## PC 42:7

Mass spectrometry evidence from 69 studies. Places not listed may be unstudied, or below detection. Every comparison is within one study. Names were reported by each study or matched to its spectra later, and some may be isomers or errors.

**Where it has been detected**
- liver (Mus musculus) — 13 studies
- blood plasma (Homo sapiens) — 7 studies
- blood plasma (Mus musculus) — 6 studies
- blood serum (Homo sapiens) — 4 studies
- kidney (Mus musculus) — 3 studies
- skeletal muscle (Mus musculus) — 3 studies
- retina (Mus musculus) — 3 studies
- sciatic nerve (Mus musculus) — 3 studies
- cerebral cortex (Mus musculus) — 3 studies
- blood serum (Mus musculus) — 3 studies
- blood plasma (Rattus norvegicus) — 3 studies
- peritoneal macrophages (Mus musculus) — 2 studies
- bone marrow-derived macrophages (Mus musculus) — 2 studies
- basal ganglia (Mus musculus) — 2 studies
- cerebellum (Mus musculus) — 2 studies
- hippocampus (Mus musculus) — 2 studies
- hypothalamus (Mus musculus) — 2 studies
- medulla (Mus musculus) — 2 studies
- midbrain (Mus musculus) — 2 studies
- olfactory bulb (Mus musculus) — 2 studies
- pons (Mus musculus) — 2 studies
- thalamus (Mus musculus) — 2 studies
- brain (Mus musculus) — 2 studies
- follicular fluid (Bos taurus) — 1 study
- skeletal muscle (Danio rerio) — 1 study
- Huh7 cells (Homo sapiens) — 1 study
- GSC 8-11 cells (Homo sapiens) — 1 study
- BT-549 cells (Homo sapiens) — 1 study
- prostate (Homo sapiens) — 1 study
- 22Rv1 cells (Homo sapiens) — 1 study
- superior frontal grey matter (Homo sapiens) — 1 study
- superior frontal white matter (Homo sapiens) — 1 study
- superior parietal grey matter (Homo sapiens) — 1 study
- superior parietal white matter (Homo sapiens) — 1 study
- A375 cells (Homo sapiens) — 1 study
- MIA PaCa-2 cells (Homo sapiens) — 1 study
- frontal cortex (Homo sapiens) — 1 study
- foreskin fibroblasts (Homo sapiens) — 1 study
- foreskin fibroblasts (Homo sapiens with Human betaherpesvirus 5) — 1 study
- Hep3B cells (Homo sapiens) — 1 study
- HT-1080 cells (Homo sapiens) — 1 study
- adrenal gland (Mus musculus) — 1 study
- brown adipose tissue (Mus musculus) — 1 study
- ear skin (Mus musculus) — 1 study
- eye (Mus musculus) — 1 study
- small intestine (Mus musculus) — 1 study
- testis (Mus musculus) — 1 study
- white adipose tissue (Mus musculus) — 1 study
- proximal small intestine (Mus musculus) — 1 study
- distal small intestine (Mus musculus) — 1 study
- dorsal root ganglion (Mus musculus) — 1 study
- epididymal adipose tissue (Mus musculus) — 1 study
- entorhinal cortex (Mus musculus) — 1 study
- primary visual cortex (Mus musculus) — 1 study
- cortical neurons (Mus musculus) — 1 study
- lung airways (Mus musculus) — 1 study
- spinal cord (Mus musculus) — 1 study
- adipose tissue (Mus musculus) — 1 study
- lung (Mus musculus) — 1 study
- heart ventricle (Mus musculus) — 1 study
- mPDAC1 cells (Mus musculus) — 1 study
- pancreatic cancer cells (Mus musculus) — 1 study
- supraspinatus muscle (Rattus norvegicus) — 1 study
- distal colon (Rattus norvegicus) — 1 study
- colon (Rattus norvegicus) — 1 study
- intestinal neoplasm (Rattus norvegicus) — 1 study
- blood serum (Rattus norvegicus) — 1 study
- hippocampus (Rattus norvegicus) — 1 study
- gastrocnemius muscle (Rattus norvegicus) — 1 study
- heart (Rattus norvegicus) — 1 study
- kidney (Rattus norvegicus) — 1 study
- lung (Rattus norvegicus) — 1 study
- liver (Rattus norvegicus) — 1 study
- cultured cells (Trypanosoma brucei brucei) — 1 study

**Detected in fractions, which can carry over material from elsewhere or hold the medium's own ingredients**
- frontal cortex, extracellular vesicles (Homo sapiens) — 1 study
- skeletal muscle, mitochondria (Mus musculus) — 1 study

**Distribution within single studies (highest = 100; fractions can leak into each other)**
- Mus musculus: cerebellum 100, medulla 99, pons 90, thalamus 68, down to hippocampus 23

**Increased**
- 6 months vs baseline on the Ornish diet — plasma of obese postmenopausal breast cancer survivors on the Ornish diet weight-loss program — 1.5-fold (n=10)
- diet reversal to 10% fat vs continued high-fat diet, at 24 weeks — blood plasma of male C57BL/6 mice — 1.6-fold (n=8)
- fasted vs fed in TgL mice after tamoxifen — serum of adult mice — 2.1-fold (n=4)
- high-fat diet vs control diet, at 16 weeks — dorsal root ganglia of male C57BL/6 mice — 2.1-fold (n=10)
- high-fat diet vs control diet, at 24 weeks — dorsal root ganglia of male C57BL/6 mice — 1.9-fold (n=10)
- Fads2 knockout vs wild type — liver of 8-10 week old male C57BL/6J mice — 1.5-fold (n=3)
- aged (112 weeks) vs young (8 weeks) — liver of male C57BL/6J mice — 1.7-fold (n=5)
- aged (112 weeks) vs young (8 weeks) — femoral muscle of male C57BL/6J mice — 2.2-fold (n=5)
- Fads2 knockout vs wild type — testis of 8-10 week old male C57BL/6J mice — 18-fold (n=3)

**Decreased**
- db/db diabetic vs db/m control — blood plasma of mice — 3.2-fold (n=5)
- high-fat diet vs control diet, at 16 weeks — blood plasma of male C57BL/6 mice — 1.6-fold (n=10)
- SCD inhibitor CAY10566 vs vehicle, both on low oleic acid diet — blood plasma of B16F10 melanoma-bearing C57BL/6 mice — 4.7-fold (n=6)
- high-fat diet vs low-fat control diet, before meal — blood plasma of rats fed a high-fat diet vs blood plasma of rats fed a low-fat control diet — 2.6-fold (n=10)
- high-fat diet vs low-fat control diet, after meal — blood plasma of rats fed a high-fat diet vs blood plasma of rats fed a low-fat control diet — 3.1-fold (n=10)
- trans vs cis unsaturated high-fat diet — blood plasma of Ldlr-/- mice fed a high-fat diet enriched in trans unsaturated fatty acids vs blood plasma of Ldlr-/- mice fed a high-fat diet enriched in cis unsaturated fatty acids — 1.6-fold (n=10)
- alkylglycerol diet vs standard chow, in dilated cardiomyopathy — blood plasma of 26-week-old female mice — 1.5-fold (n=7)
- alkylglycerol diet vs standard chow, in non-transgenic mice — blood plasma of 26-week-old female mice — 2.1-fold (n=11)
- alkylglycerol diet vs standard chow, in dilated cardiomyopathy — blood plasma of 26-week-old male mice — 1.7-fold (n=8)
- streptozotocin-induced diabetes (16 weeks) vs non-diabetic vehicle — blood plasma of adult male FVB/NJ mice — 3.2-fold (n=6)
- Sob-AM2 chow vs control chow in Cre-positive mice, 18 weeks after tamoxifen — serum of Plp1-iCKO-Myrf mice — 3.5-fold (n=8)
- MMV688279 (0.5 µM, 5 h) vs DMSO — cultured bloodstream-form Trypanosoma brucei brucei strain 427 cells — 1.7-fold (n=4)
- MMV689028 (0.5 µM, 5 h) vs DMSO — cultured bloodstream-form Trypanosoma brucei brucei strain 427 cells — 1.6-fold (n=4)
- diet reversal to 10% fat vs continued high-fat diet, at 24 weeks — dorsal root ganglia of male C57BL/6 mice — 1.8-fold (n=10)
- alkylglycerol diet vs standard chow, in non-transgenic mice — ventricles of 26-week-old female mice — 1.6-fold (n=11)
- alkylglycerol diet vs standard chow, in dilated cardiomyopathy — ventricles of 26-week-old male mice — 1.6-fold (n=8)
- alkylglycerol diet vs standard chow, in non-transgenic mice — ventricles of 26-week-old male mice — 1.9-fold (n=7)
- ethanol binge (5 g/kg, 9 h) vs saline, fat-1 mice on a high-fat diet — liver of female fat-1 transgenic mice fed a high-fat diet — 1.8-fold (n=7)
- alpha-eleostearic acid (50 uM, 24 h) vs vehicle, in RPMI — mouse pancreatic ductal adenocarcinoma mPDAC1 cells cultured in RPMI — 1.5-fold (n=3)
- alpha-eleostearic acid (50 uM, 24 h) vs vehicle, in TIFM — mouse pancreatic ductal adenocarcinoma mPDAC1 cells cultured in tumor interstitial fluid medium (TIFM) — 1.6-fold (n=3)
- tung oil-BSA vs fatty acid-free BSA, cells in TIFM — mouse mPDAC1 pancreatic cancer cells cultured in TIFM (tumor interstitial fluid medium) — 1.9-fold (n=3)
- lipid-depleted vs lipid-replete serum, in RPMI — KrasG12D; Trp53-null mouse pancreatic ductal adenocarcinoma cells (mPDAC1) cultured in RPMI-1640 — 1.8-fold (n=3)
- Cre-positive (Myrf loss) vs Cre-negative, 12 weeks after tamoxifen — spinal cord of Plp1-iCKO-Myrf mice — 2.1-fold (n=5)
- Cre-positive (Myrf loss) vs Cre-negative, 18 weeks after tamoxifen — spinal cord of Plp1-iCKO-Myrf mice — 2-fold (n=8)
- Cre-positive (Myrf loss) vs Cre-negative, 24 weeks after tamoxifen — spinal cord of Plp1-iCKO-Myrf mice — 1.7-fold (n=3)
- 30 days after rotator cuff tear vs before tear — left supraspinatus muscle of rats — 1.6-fold (n=5)

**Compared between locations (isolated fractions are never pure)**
- cerebellum vs cerebral cortex — brain regions of 92-week-old wild-type C57BL/6N mice — 2-fold higher (n=16)
- hippocampus vs cerebral cortex — brain regions of 92-week-old wild-type C57BL/6N mice — 1.5-fold lower (n=16)